Sus scrofa SERINC1 – Serine incorporator 1

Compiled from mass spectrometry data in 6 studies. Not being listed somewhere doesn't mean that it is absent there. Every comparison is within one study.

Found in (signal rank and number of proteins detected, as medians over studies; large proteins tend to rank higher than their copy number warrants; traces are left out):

• granulosa cells	rank 1900 of 3100 (1 study)
• pituitary gland	rank 3200 of 6400 (1 study)
• anterior pituitary cells	rank 3400 of 6400 (1 study)
• caudate nucleus	rank 3100 of 5100 (1 study)
• lung	rank 3900 of 6100 (1 study)
• pancreatic ductal organoids	rank 5300 of 8300 (1 study)